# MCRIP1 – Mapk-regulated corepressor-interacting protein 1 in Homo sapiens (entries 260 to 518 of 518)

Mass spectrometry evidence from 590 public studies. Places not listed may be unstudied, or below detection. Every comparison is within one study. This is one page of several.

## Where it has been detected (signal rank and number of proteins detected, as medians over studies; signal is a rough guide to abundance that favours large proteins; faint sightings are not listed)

• dermal lymphatic endothelial cells [#2800 of 4600 (1 study)]
• KURAMOCHI cells [#3000 of 5100 (1 study)]
• GAMG cells [#3500 of 7000 (2 studies)]
• RD cells [#3700 of 7700 (2 studies, 3200 to 4200)]
• cancer-associated fibroblasts [#3400 of 6700 (2 studies, 3200 to 3700)]
• HFFF-TERT fibroblasts (Homo sapiens with Vaccinia virus) [#3500 of 6900 (2 studies, 3300 to 3700)]
• OVSAHO cells [#3000 of 5000 (1 study)]
• COR-L24 cells [#3900 of 8500 (1 study)]
• HFFF-TERT fibroblasts (Homo sapiens with human cytomegalovirus) [#3200 of 5800 (1 study)]
• HFFF-TERT fibroblasts [#3500 of 6900 (2 studies, 3300 to 3800)]
• liver sinusoidal endothelial cells [#3500 of 6800 (1 study)]
• OVCAR-3 cells [#4000 of 8700 (2 studies, 3900 to 4100)]
• low-grade serous ovarian carcinoma cell lines [#3200 of 5500 (1 study)]
• DKFZ-BT66 cells [#3200 of 5700 (1 study)]
• cardiac organoids [#3100 of 5200 (2 studies, 2500 to 3700)]
• LGG275 astrocytoma cells [#3100 of 5300 (1 study)]
• HFFF2 cells (Homo sapiens with Human betaherpesvirus 5) [#3500 of 6800 (1 study)]
• HMC3 cells [#3900 of 8100 (2 studies, 3000 to 4800)]
• HFF-1 cells (Homo sapiens with Human betaherpesvirus 5) [#3100 of 5100 (1 study)]
• Caco-2 cells (Homo sapiens with Severe acute respiratory syndrome coronavirus 2) [#3400 of 6100 (2 studies)]
• iPSC-derived endothelial cells [#3600 of 6700 (1 study)]
• THP-1 cells [#3100 of 5100 (5 studies, 1500 to 4300)]
• MKL-1 cells (Homo sapiens with Merkel cell polyomavirus) [#2700 of 3900 (1 study)]
• T47D cells [#3500 of 6200 (2 studies, 3300 to 3600)]
• exocrine pancreas [#3600 of 6700 (1 study)]
• Calu-3 cells (Homo sapiens with Severe acute respiratory syndrome coronavirus 2) [#3800 of 7400 (3 studies, 3700 to 4200)]
• brain [#3200 of 5100 (3 studies, 2200 to 3300)]
• IGROV1 cells [#3200 of 5200 (1 study)]
• DAOY cells [#3400 of 5900 (2 studies, 2300 to 4500)]
• HD-MB03 cells [#2900 of 4300 (2 studies, 2400 to 3400)]
• naive T cells [#3300 of 5400 (1 study)]
• Burkitt lymphoma tumor [#3100 of 4900 (1 study)]
• H460 cells [#3600 of 6500 (1 study)]
• K562 cells [#3500 of 6100 (14 studies, middle half 2700 to 3700)]
• pericytes [#3600 of 6500 (1 study)]
• 1BR3-hTERT cells [#3900 of 7400 (1 study)]
• H4 cells [#3200 of 5100 (1 study)]
• endothelial cells [#3000 of 4300 (1 study)]
• HCT116 cells [#3700 of 6700 (15 studies, middle half 2800 to 4500)]
• KG-1 cells [#3500 of 6000 (1 study)]
• A673 cells [#3600 of 6300 (1 study)]
• Calu-3 cells [#3900 of 7400 (2 studies, 3800 to 4000)]
• articular chondrocytes [#3900 of 7200 (1 study)]
• Huh7 cells (Homo sapiens with Severe acute respiratory syndrome coronavirus 2) [#3500 of 5900 (2 studies, 2800 to 4300)]
• valve interstitial cells [#4000 of 7600 (1 study)]
• LM2 cells [#3900 of 7400 (1 study)]
• NCI-H1975 cells [#4100 of 7900 (1 study)]
• colorectal cancer organoids [#3600 of 6200 (1 study)]
• MIA PaCa-2 cells [#3600 of 6100 (6 studies, 2100 to 4500)]
• WM239A cells [#3900 of 7200 (1 study)]
• OCI-AML5 cells [#3600 of 5900 (1 study)]
• MV4-11 cells [#4000 of 7400 (3 studies, 1700 to 4500)]
• U1 cells (Homo sapiens with Human immunodeficiency virus 1) [#3700 of 6400 (1 study)]
• colorectal tumor [#4700 of 10000 (1 study)]
• Hs 578T cells [#3500 of 5500 (1 study)]
• cerebral cortex [#3700 of 6200 (2 studies, 3200 to 4100)]
• A549 cells (Homo sapiens with Influenza A virus) [#4300 of 8600 (3 studies, 2800 to 5900)]
• NCI-H1568 cells [#4000 of 7200 (1 study)]
• SUM159PT cells [#3500 of 5500 (3 studies, 3300 to 3500)]
• AGS cells [#3400 of 5300 (3 studies, 3400 to 4300)]
• memory T cells [#3500 of 5500 (1 study)]
• pluripotent stem cells [#3600 of 5600 (1 study)]
• colon [#3600 of 5800 (2 studies, 3300 to 4000)]
• SU.86.86 cells [#4200 of 7900 (1 study)]
• THP-1 macrophages (Homo sapiens with Vaccinia virus) [#4000 of 7200 (1 study)]
• PLB-985 cells [#3700 of 5900 (1 study)]
• Huh7 cells (Homo sapiens with SARS coronavirus) [#3800 of 6500 (1 study)]
• Ewing sarcoma cells [#4100 of 7300 (1 study)]
• Ewing sarcoma xenograft tumors (Homo sapiens with Mus musculus) [#3600 of 5600 (1 study)]
• Mono-Mac-6 cells [#3700 of 6000 (1 study)]
• MM6 cells [#3700 of 5900 (1 study)]
• astrocytes (Homo sapiens with Severe acute respiratory syndrome coronavirus 2) [#3600 of 5600 (1 study)]
• MelJuSo cells [#4000 of 6700 (1 study)]
• bronchial epithelial cells [#3600 of 5500 (1 study)]
• prostate cancer organoids [#4100 of 7100 (1 study)]
• VCaP cells [#4100 of 7100 (1 study)]
• HMy2.C1R cells [#4300 of 7700 (1 study)]
• PEO1 cells [#3900 of 6300 (1 study)]
• MOLM-13 cells [#3800 of 5800 (3 studies, 2400 to 4500)]
• OV81.2 cells [#4200 of 7200 (1 study)]
• microglia [#4200 of 7200 (1 study)]
• embryoid bodies [#4200 of 7200 (1 study)]
• iPSC-derived neuronal cells [#4300 of 7600 (1 study)]
• RKO cells [#4300 of 7300 (2 studies, 3700 to 4900)]
• SW480 cells [#4600 of 8500 (3 studies, 3600 to 5700)]
• OVCAR-8 cells [#4000 of 6300 (2 studies, 3500 to 4500)]
• Hep3B2.1-7 cells [#4000 of 6600 (1 study)]
• OCI-AML2 cells [#3900 of 6100 (1 study)]
• right atrium [#3600 of 5200 (1 study)]
• AsPC-1 cells [#4100 of 6700 (1 study)]
• A431 cells [#4500 of 7900 (1 study)]
• SW620 cells [#4300 of 7200 (2 studies, 3700 to 4900)]
• hippocampal graft (Homo sapiens with Mus musculus) [#4500 of 7600 (1 study)]
• OCI-AML3 cells [#4000 of 6000 (1 study)]
• astrocytes (Homo sapiens with Human immunodeficiency virus 1 with Severe acute respiratory syndrome coronavirus 2) [#3800 of 5600 (1 study)]
• ML-2 cells [#3900 of 5800 (1 study)]
• LNCaP cells [#4900 of 8800 (1 study)]
• metastatic pancreatic ductal adenocarcinoma tumor [#4400 of 7000 (1 study)]
• EOL-1 cells [#4000 of 5900 (1 study)]
• retinal pigment epithelium [#4400 of 7100 (1 study)]
• induced hepatocytes [#4000 of 5900 (1 study)]
• liver [#4500 of 7500 (2 studies, 4000 to 5100)]
• osteoblasts [#4400 of 7100 (1 study)]
• transplanted colon organoids [#4300 of 6700 (1 study)]
• PSN1 cells [#5000 of 8900 (1 study)]
• breast [#4300 of 6600 (2 studies, 3800 to 4900)]
• LNCaP AI cells [#4400 of 6700 (1 study)]
• NALM-6 cells [#4900 of 8100 (1 study)]
• kidney tubulointerstitium [#4500 of 6800 (1 study)]
• cancer cell lines [#4500 of 6900 (2 studies, 4500 to 4600)]
• bone marrow mesenchymal stem cells [#4600 of 7100 (1 study)]
• RC-K8 cells [#4800 of 7800 (1 study)]
• fibroblasts (Homo sapiens with Murine respirovirus) [#4700 of 7300 (1 study)]
• cervical squamous cell carcinoma cells [#4400 of 6300 (1 study)]
• HaCaT cells [#4700 of 7500 (2 studies, 4500 to 5000)]
• MCF7 and T47D cells [#4700 of 7400 (1 study)]
• HaCaT cells (Homo sapiens with Human alphaherpesvirus 1) [#4500 of 6600 (1 study)]
• SaOS-2 cells [#4600 of 7000 (1 study)]
• Huh7 cells (Homo sapiens with MERS coronavirus) [#4600 of 6900 (1 study)]
• iPSC-derived cardiac cells [#4600 of 6800 (1 study)]
• AML cells [#4500 of 6600 (1 study)]
• head and neck squamous cell carcinoma tumor [#5400 of 9200 (1 study)]
• TIG-3 cells [#4600 of 6700 (1 study)]
• liver metastasis [#4800 of 7000 (1 study)]
• A-498 cells [#4900 of 7400 (1 study)]
• MDA-MB-468 cells [#5200 of 8200 (2 studies, 3300 to 7100)]
• GSC456 glioblastoma stem cells [#4900 of 7000 (1 study)]
• KYSE-270 cells [#5400 of 8300 (1 study)]
• iPSC-derived macrophages [#5700 of 9100 (1 study)]
• JJN-3 cells [#5500 of 8400 (1 study)]
• MCF10A cells [#5600 of 8400 (2 studies, 5000 to 6200)]
• 1321N1 cells [#6400 of 11000 (1 study)]
• NCI-H929 cells [#5700 of 8500 (1 study)]
• SK-MEL-28 cells [#7000 of 11000 (1 study)]

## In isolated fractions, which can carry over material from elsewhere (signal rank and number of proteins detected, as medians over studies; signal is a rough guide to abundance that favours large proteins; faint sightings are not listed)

• hippocampus, RIPA buffer extract [#340 of 4200 (1 study)]
• retina, lysis buffer extract [#540 of 4400 (1 study)]
• retina, RIPA buffer extract [#680 of 4600 (1 study)]
• hippocampus, lysis buffer extract [#940 of 4300 (1 study)]
• U2OS cells, mitochondrial membranes [#930 of 3600 (1 study)]
• HEK293 cells, nucleoplasm [#1000 of 4000 (1 study)]
• LS1034 cells, culture medium [#1500 of 5700 (1 study)]

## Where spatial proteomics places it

• ribosome [Flp-In 293 cells, CFBE41o- cells]
• nucleus [U2OS cells]

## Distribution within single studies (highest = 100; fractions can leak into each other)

• haematopoietic and lymphoid cancer cell lines 100, bone cancer cell lines 97, skin cancer cell lines 73, autonomic ganglia cancer cell lines 69, down to biliary tract cancer cell lines 26
• HCC1187 cells 100, MCF7 cells 73, BT-549 cells 67, LCC2 cells 66, down to SK-BR-3 cells 34
• MDA-MB-157 cells 100, CAL-51 cells 79, MCF7 cells 65, HCC1143 cells 64, down to T47D cells 38
• foreskin fibroblasts 100, embryoid bodies 73, induced pluripotent stem cells 57
• UT-7 cells 100, KG-1a cells 78, SKM-1 cells 76, SD-1 cells 75, down to HL-60 cells 19
• SH-4 cells 100, A375 cells 88, SK-MEL-1 cells 75, SK-MEL-3 cells 62, down to G-361 cells 45
• TT cells 100, COR-L24 cells 94, SU.86.86 cells 64, KYSE-270 cells 30
• HUVEC 100, iPSC-derived endothelial cells 89, induced pluripotent stem cells 22
• SK-N-AS cells 100, Jurkat cells 75, HEK293T cells 73, CAL-33 cells 23
• HepG2 cells 100, HLF cells 92, PLC/PRF/5 cells 81, HLE cells 70, down to HuH-6 cells 31
• LPS141 cells 100, Jurkat cells 71, NCI-H2030 cells 69, SK-MEL-147 cells 63, down to A431 cells 34
• HepG2 cells 100, HLF cells 91, PLC/PRF/5 cells 80, HLE cells 70, down to PH5CM-LTb1 cells 4
• NCI-H23 cells culture medium 100, NCI-H1975 cells culture medium 27, NCI-H1437 cells culture medium 18
• ES-2 cells 100, JHOC-5 cells 98, SK-OV-3 cells 73, NIH:OVCAR-3 cells 57, down to CaOV3 cells 29

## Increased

• human A673 Ewing sarcoma cells | 3D culture vs 2D adherent culture, control shGFP cells | 1.3× (n=3)
• chromatin fraction of human BLaER1 cells | ML-792 (SUMOi) vs DMSO, 24 h after induction | 1.5× (n=3)
• primary human brain microvascular endothelial cells | paraquat (100 µM, 24 h) vs untreated | 9.8× (n=3)
• human Calu-3 cells | SARS-CoV-2 infection (24 h) vs mock | 1.4× (n=3)
• human cerebral organoids derived from stem cells | day 43 vs day 0 of differentiation | 1.9× (n=4)
• human cerebral organoids derived from stem cells | day 70 vs day 0 of differentiation | 2.2× (n=4)
• human cerebral organoids derived from stem cells | day 120 vs day 0 of differentiation | 2× (n=4)
• H9 human embryonic stem cells differentiating into induced neurons by NGN2 induction | day 1 vs day 0 of neuronal differentiation | 2.7× (n=2)
• H9 human embryonic stem cells differentiating into induced neurons by NGN2 induction | day 2 vs day 0 of neuronal differentiation | 3.4× (n=2)
• H9 human embryonic stem cells differentiating into induced neurons by NGN2 induction | day 4 vs day 0 of neuronal differentiation | 3.5× (n=2)
• H9 human embryonic stem cells differentiating into induced neurons by NGN2 induction | day 6 vs day 0 of neuronal differentiation | 4.2× (n=2); this study has 2 more such comparisons
• human iPSC-derived endothelial cells vs human induced pluripotent stem cells | iPSC-derived endothelial cells (day 21) vs undifferentiated iPSCs | 3.3× (n=3)
• human MCF10A cells | TGF-β1 (10 days) vs untreated | 2× (n=2)
• human MCF7 breast cancer cells | long-term estrogen-deprived (LTED) cells in their own estrogen-free medium vs parental cells in normal medium | 1.7× (n=3)
• WHO grade I meningioma tumour tissue from patients | formalin-fixed paraffin-embedded vs fresh frozen preservation | 2.4× (n=8)
• 3D neural stem cell spheroids derived from human SBAD2 iPSCs by neural induction vs human SBAD2 induced pluripotent stem cells | day 21 neural stem cells vs day 0 iPSCs | 1.5× (n=5)
• human PaTu-8902 pancreatic cancer cells | 500 nM brequinar (7 days) vs DMSO | 1.6× (n=3)
• human PaTu-8902 pancreatic cancer cells | 5 uM brequinar (7 days) vs DMSO | 1.9× (n=3)
• human PC3 prostate cancer cells vs human RWPE-1 benign prostate epithelial cells | PC3 prostate cancer cells vs benign RWPE-1 cells, both in MEM | 2.1× (n=3)
• in vitro differentiated human SGBS adipocytes | 10 µM TBBPS vs DMSO (4 days) | 2.2× (n=4)
• human SH-SY5Y neuroblastoma cells | differentiation for 10 days vs undifferentiated, wild type | 1.6× (n=3)
• human SW620 colorectal adenocarcinoma cells vs human SW480 colorectal adenocarcinoma cells | SW620 vs SW480 cells | 1.7× (n=3)
• human UM-Chor1 chordoma cells expressing Cas9 | TBXT-inhibiting DARPin D4 vs control DARPin E3_5, both with non-targeting sgRNA | 1.8× (n=3)

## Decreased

• human A1847 ovarian cancer cells | thalidomide-degrader-resistant vs parental | 2.5× (n=4)
• human A375 melanoma cells | CR-1-31-B (10 nM, 36 h) vs DMSO | 1.7× (n=4)
• BRAF-inhibitor-resistant human A375R melanoma cells selected with PLX4032 | CR-1-31-B (10 nM, 36 h) vs DMSO | 1.6× (n=4)
• brain organoids derived from human induced pluripotent stem cells | prototypic OROV BeAn infection vs mock | quantified only in Mock (n=3)
• primary normal human bronchial epithelial cells (NHBE) grown in culture | SARS-CoV-2 infection vs mock, both vehicle-treated | 1.8× (n=6)
• differentiated epithelial cells of human colon organoids grown in vitro vs stem cells of human colon organoids grown in vitro | differentiated cells vs stem cells | 2.1× (n=3)
• 10-week cortical organoids differentiated from human induced pluripotent stem cells vs human induced pluripotent stem cells (UCLiOO017-A-1 line) | cortical organoids (BrainPhys medium) vs undifferentiated iPSCs | 3.7× (n=3)
• FACS-sorted erythroid cells from in vitro differentiation of human CD34+ hematopoietic stem and progenitor cells | orthochromatic stage vs polychromatophilic stage | 1.9× (n=4)
• human HCT116 colorectal cancer cells | BRG1 knockout after 8 months vs early time point | 1.3× (n=2)
• human HEK293 Flp-In T-REx cells | ATP5MG-tFT expression vs no fusion protein | quantified only in no fusion (n=4)
• human HEK293 wild-type cells | hypoxia (1% O2, 1 week) vs normoxia (21% O2) | 1.8× (n=3)
• human HEK293T cells | MG132 vs DMSO in complete medium | 1.7× (n=4)
• human HEK293T cells | MG132 vs DMSO in cysteine-free medium | 1.8× (n=4)
• CD34-positive hematopoietic stem cells from mobilized peripheral blood of healthy donors, expanded in vitro | 14 days on 2D polystyrene vs day 0 | 1.7× (n=4)
• CD34-positive hematopoietic stem cells from mobilized peripheral blood of healthy donors, expanded in vitro | 14 days on 3D PDMS scaffolds vs day 0 | 1.6× (n=4)
• human HFF-1 foreskin fibroblasts | HCMV infection (72 h) vs mock, in wild-type cells | 1.7× (n=4)
• human HFFF-TERT telomerase-immortalised foreskin fibroblasts | MVA infection with cytosine arabinoside (18 h) vs mock-infected | 1.4× (n=2)
• human HMC3 microglial cells | Torin2 (24 h) vs DMSO | 2.6× (n=3)
• human Huh7 cells | 10 µM DUBTAC A1 (48 h) vs DMSO | 1.7× (n=3)
• NP-40-soluble fraction of human IMR90 lung fibroblasts | replicative senescent vs proliferative, both ATP-supplemented | 1.9× (n=4)
• proliferative early-passage human IMR90 lung fibroblasts | serum starvation (0.01% FBS, 1 day) vs complete medium | 1.6× (n=3)
• day-12 induced neurons derived from human H9 embryonic stem cells | FAM134A/B/C, TEX264 and CCPG1 quintuple knockout vs wild type | 1.3× (n=3)
• day-12 induced neurons derived from human H9 embryonic stem cells | ATG12 knockout vs wild type | 1.8× (n=3)
• day-12 induced neurons derived from human H9 embryonic stem cells | Torin vs untreated, in quintuple ER-phagy receptor knockout | 1.5× (n=3)
• human iPSC-derived cardiomyocytes | day 60 vs day 5 of maturation, cTnC D65A mutant | quantified only in D65A day 5 (n=3)
• human induced pluripotent stem cells differentiated into keratinocytes in culture | day 17 of differentiation vs day 0 | 1.8× (n=5)
• human iPSC-derived (KOLF2.1J) neurons differentiated for 21 days | H1N1 (MOI 5, 5 days) vs mock infection | 2.1× (n=3)
• iPSC-derived kidney organoids at day 20 of differentiation | hypoxia (1% O2, 48 h) vs normoxia at day 20 | 1.6× (n=4)
• immortalized human KM155C25 skeletal muscle satellite cells | differentiation day 1 (24 h) vs proliferating myoblasts (day -1) | 1.4× (n=3)
• immortalized human KM155C25 skeletal muscle satellite cells | differentiation day 2 (48 h) vs proliferating myoblasts (day -1) | 1.3× (n=3)
• immortalized human KM155C25 skeletal muscle satellite cells | differentiation day 3 (72 h) vs proliferating myoblasts (day -1) | 1.4× (n=3)
• immortalized human KM155C25 skeletal muscle satellite cells | differentiation day 4 (96 h) vs proliferating myoblasts (day -1) | 1.4× (n=3)
• human LNCaP cells | compound T (48 h) vs DMSO | 1.6× (n=3)
• human MCF-7 breast cancer cells FACS-sorted from 3D spheroids | co-culture with neural progenitor cells vs spheroids alone | 2.2× (n=4)
• human MCF7 breast cancer cells | STARD7 shRNA knockdown vs control shRNA | 1.5× (n=3)
• human MDA-MB-231 breast cancer cells | palbociclib (7 days) vs DMSO, in serum-containing medium | 1.4× (n=2)
• human ReNcell neural stem cells differentiated into neurons | day 18 vs day 0 of neuronal induction, 3D culture | 2.3× (n=2)
• human RWPE-1 benign prostate epithelial cells | KSFM vs MEM culture medium in RWPE-1 cells | 1.9× (n=3)
• human SH-SY5Y neuroblastoma cells | retinoic acid in 10% FBS for 6 days vs undifferentiated | 1.7× (n=3)
• human SH-SY5Y neuroblastoma cells | retinoic acid then retinoic acid plus TPA in 10% FBS for 6 days vs undifferentiated | 1.7× (n=3)
• human SNU-C5 colorectal cancer cells | EPEC-1 TirAA infection (2 h) vs uninfected | 1.4× (n=2)
• PMA-differentiated human THP-1 macrophages | MVA infection (12 h) vs mock-infected (12 h) | 1.4× (n=2)
• PMA-differentiated human THP-1 macrophages | MVA infection with cytosine arabinoside (12 h) vs mock-infected (12 h) | 1.5× (n=2)
• human U251 glioblastoma cells under continuous temozolomide treatment | temozolomide for 6 days vs untreated | 1.7× (n=5)
• human U937 promonocytic cells | DON vs untreated | 1.6× (n=3)
• human U937 promonocytic cells | DON plus prostratin vs untreated | 1.6× (n=3)

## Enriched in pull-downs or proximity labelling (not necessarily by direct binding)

• GFP pull-downs from human cells | full-length MKLP2-GFP pull-down vs GFP alone | quantified only in MKLP2 full-length (n=3)
• anti-FLAG pull-downs from human HEK Flp-In T-REx 293 cells | N-terminally FLAG-HA-tagged FAM98A pull-down vs parental cells without construct | 2.7× (n=3)
• lncRNA RAP-MS pull-downs from human foreskin fibroblasts lytically infected with HCMV Toledo | RNA1.2 sense probe vs antisense probe | quantified only in RNA1.2 sense (n=2)
• lncRNA RAP-MS pull-downs from human foreskin fibroblasts lytically infected with HCMV Toledo | RNA4.9 sense probe vs antisense probe | quantified only in RNA4.9 sense (n=2)
• tandem affinity purifications from human HEK Flp-In cells | INTS13 C-terminal deletion pull-down vs GFP control, normal growth | quantified only in INTS13 normal (n=4)
• anti-ADAR1 pull-downs from human Flp-In T-REx 293 cells vs anti-IgG pull-downs from human Flp-In T-REx 293 cells | anti-ADAR1 IP vs IgG IP | quantified only in ADAR1 IP (n=6)
• streptavidin pull-downs of biotinylated proteins from human HEK293T cells | APEX2-HspB2 with equimolar HspB3 vs APEX2-NLS control | 3.3× (n=2)
• streptavidin pull-downs of biotinylated proteins from human HEK293T cells expressing BioID-Myc constructs | BioID-Myc-EYA4 pull-down vs BioID-Myc alone | 2.5× (n=4)
• streptavidin pull-downs of APEX2-biotinylated proteins from human HEK293T cells | lysosomal APEX2 (LAMP1) vs cytosolic APEX2 (NES) | 3.9× (n=3)
• GFP-Trap pull-downs from human hTERT-RPE1 cells stably expressing GFP-WDFY2 vs GFP-Trap pull-downs from human hTERT-RPE1 cells stably expressing GFP | GFP-WDFY2 pull-down vs GFP alone | 3.4× (n=3)
• anti-GFP pull-downs from human iPSC-derived neurons | wild-type FUS-eGFP pull-down vs untargeted control pull-down | 3.5× (n=3)
• anti-GFP pull-downs from human iPSC-derived neurons | P525L FUS-eGFP pull-down vs untargeted control pull-down | 2.2× (n=3)
• anti-immunoprecipitates from human iPSC-derived striatal neurons | anti-HTT antibody pull-down vs anti-GFP antibody pull-down | 2.7× (n=12)
• streptavidin pull-downs from human NB4 promyelocytic leukemia cells differentiated with ATRA for 7 days | BirA-KINDLIN3 vs wild type, both with biotin | quantified only in BirA-KINDLIN3 + biotin (n=3)
• anti-FOSL1 immunoprecipitates from in vitro differentiated human Th17 cells derived from umbilical cord blood naive CD4+ T cells | FOSL1 pull-down vs control IgG | quantified only in FOSL1 IP (n=3)
• streptavidin pull-downs of APEX-biotinylated proteins from tetracycline-induced human U2OS cells under sodium arsenate stress | G3BP1-APEX vs NES-APEX pull-down, both with DMSO and arsenate stress | 3.7× (n=3)
• streptavidin pull-downs of APEX-biotinylated proteins from tetracycline-induced human U2OS cells under sodium arsenate stress | G3BP1-APEX vs NES-APEX pull-down, both with QUMA-1 and arsenate stress | 3.6× (n=4)
• immunoprecipitates from human U2OS cells | MCL1 pull-down vs control IgG, in control siRNA cells | 4.1× (n=3)
• immunoprecipitates from human U2OS cells | MCL1 pull-down vs control IgG, in HUWE1 siRNA cells | 4.4× (n=3)
• streptavidin pull-downs of biotinylated proteins from human U87-MG cells expressing doxycycline-induced MX2 constructs with TurboID | MX2-TurboID fusion vs TurboID released from MX2 (T2A control), no interferon | 2.7× (n=4)

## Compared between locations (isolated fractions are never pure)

• Homo sapiens CD4+ T cells | nucleus vs cytosol, resting cells | 3.9× lower (n=3)
• Homo sapiens CD4+ T cells | membrane/organelle fraction vs cytosol, resting cells | 2× lower (n=3)
• Homo sapiens | cultured fibroblasts vs cultured keratinocytes | 10× higher (n=5)
• Homo sapiens | fibroblasts vs iPSCs | 1.8× higher (n=3)
• Homo sapiens | HepG2 cells vs PH5CH hepatocytes | 1.7× higher (n=3)
• Homo sapiens | HUVECs vs iPSCs | 4.6× higher (n=3)

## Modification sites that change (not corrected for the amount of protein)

• S21 phosphorylation (C9JLW8): human ACHN kidney cancer cells with RICTOR shRNA vs human ACHN kidney cancer cells with scrambled shRNA | RICTOR shRNA vs scrambled shRNA, both after ionizing irradiation | 13× lower (n=4)
• S21 phosphorylation (C9JLW8): human ACHN kidney cancer cells with RICTOR shRNA | ionizing irradiation vs not irradiated, RICTOR knockdown | 7.8× lower (n=4)
• S21 phosphorylation (C9JLW8): human foreskin fibroblast HFF-1 cells | monkeypox virus infection (12 h) vs mock | 1.8× higher (n=5)
• S21 phosphorylation (C9JLW8): human foreskin fibroblast HFF-1 cells | monkeypox virus infection (24 h) vs mock | 1.8× higher (n=5)
• S21 phosphorylation (C9JLW8): differentiated human SGBS adipocytes at day 12 vs human SGBS preadipocytes | differentiated adipocytes (solvent) vs preadipocytes | 2.4× lower (n=4)
• T30 phosphorylation (C9JLW8): human cardiac myocytes (HCM) in culture | 10% serum (10 min) vs untreated | 69× higher (n=4)
• T30 phosphorylation (C9JLW8): human HepG2 cells | 10% serum (10 min) vs untreated | 14× higher (n=4)